Homo sapiens CCDC38 (Coiled-coil domain-containing protein 38)

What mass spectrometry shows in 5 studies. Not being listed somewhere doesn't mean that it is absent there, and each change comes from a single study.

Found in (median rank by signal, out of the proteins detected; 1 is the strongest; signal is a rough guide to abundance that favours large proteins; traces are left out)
* hCMEC/D3 cells  #410 of 3200 (1 study)
* sperm  #2200 of 5000 (3 studies, 1800 to 2400)

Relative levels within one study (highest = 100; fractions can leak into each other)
* RPMI-7951 cells 100, A375 cells 87, SH-4 cells 62, SK-MEL-1 cells 61, down to SK-MEL-3 cells 39